== acnB (Aconitate hydratase B) in Cupriavidus necator [Q0K3Q9] ==

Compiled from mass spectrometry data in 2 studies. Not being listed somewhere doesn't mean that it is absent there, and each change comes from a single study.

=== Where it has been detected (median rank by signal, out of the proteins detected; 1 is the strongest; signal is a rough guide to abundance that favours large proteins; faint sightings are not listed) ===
cultured cells — #270 of 3100 (2 studies, 73 to 470)

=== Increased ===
dilution rate 0.25 per h vs 0.05 per h, both fructose-limited, in Cupriavidus necator H16 cells from substrate-limited chemostats: 5.5-fold (n=4)

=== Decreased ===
5% CO2 vs 0.05% CO2, in Cupriavidus necator H16 strain 2071 autotrophic cultures: 2.5-fold (n=3)